# Transmembrane emp24 domain-containing protein 10 (TMED10), Sus scrofa

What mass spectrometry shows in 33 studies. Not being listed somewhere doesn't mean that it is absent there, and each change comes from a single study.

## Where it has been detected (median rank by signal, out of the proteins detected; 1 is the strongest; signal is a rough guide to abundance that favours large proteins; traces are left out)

• pancreas: rank 110 of 6500 (2 studies, 76 to 140)
• pituitary gland: rank 180 of 6400 (1 study)
• anterior pituitary cells: rank 190 of 6400 (1 study)
• pancreatic ductal organoids: rank 280 of 8300 (1 study)
• stomach fundus: rank 160 of 2400 (1 study)
• bladder urothelium: rank 94 of 490 (1 study)
• granulosa cells: rank 270 of 3700 (2 studies, 240 to 300)
• distal colon: rank 390 of 3200 (1 study)
• duodenum: rank 410 of 3500 (1 study)
• breast: rank 340 of 2200 (1 study)
• artery: rank 350 of 2100 (1 study)
• endometrium: rank 570 of 5100 (1 study)
• proximal colon: rank 480 of 3500 (1 study)
• liver: rank 510 of 3700 (2 studies, 410 to 610)
• ileum: rank 500 of 3300 (1 study)
• lung: rank 590 of 4200 (2 studies, 470 to 720)
• lung: rank 480 of 2800 (2 studies, 260 to 690)
• airway leukocytes: rank 460 of 2400 (1 study)
• jejunum: rank 650 of 3500 (1 study)
• jejunum (Sus scrofa domesticus with Porcine epidemic diarrhea virus): rank 390 of 1300 (1 study)
• jejunum: rank 450 of 1300 (1 study)
• longissimus dorsi muscle: rank 920 of 5100 (1 study)
• kidney: rank 750 of 3300 (1 study)
• IPEC-J2 cells (Sus scrofa with Salmonella enterica): rank 600 of 2100 (1 study)
• cecum: rank 800 of 3500 (1 study)
• articular cartilage: rank 310 of 520 (1 study)
• peripheral blood mononuclear cells: rank 740 of 2800 (1 study)
• heart: rank 720 of 2400 (1 study)
• lung lower lobe: rank 870 of 3200 (1 study)
• lung upper lobe: rank 840 of 2900 (1 study)
• IPEC-J2 cells: rank 710 of 2000 (1 study)
• stomach pylorus: rank 860 of 3000 (1 study)
• vocal fold: rank 670 of 1600 (1 study)
• fermented sausage (Sus scrofa with Lactococcus lactis): rank 840 of 1900 (1 study)
• skeletal muscle: rank 1200 of 3000 (1 study)
• heart left ventricle: rank 1400 of 3500 (1 study)
• caudate nucleus: rank 2100 of 5100 (1 study)
• cerebral cortex: rank 2100 of 4600 (1 study)

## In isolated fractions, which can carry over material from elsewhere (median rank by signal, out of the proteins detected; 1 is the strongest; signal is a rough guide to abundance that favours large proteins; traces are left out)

• gastric parietal cells, stimulation-associated vesicles: rank 120 of 2400 (1 study)
• artery, decellularized extracellular matrix: rank 230 of 2400 (1 study)
• gastric parietal cells, tubulovesicles: rank 290 of 2400 (1 study)
• liver, microsomes: rank 280 of 1600 (1 study)
• seminal plasma, extracellular vesicles: rank 530 of 1800 (1 study)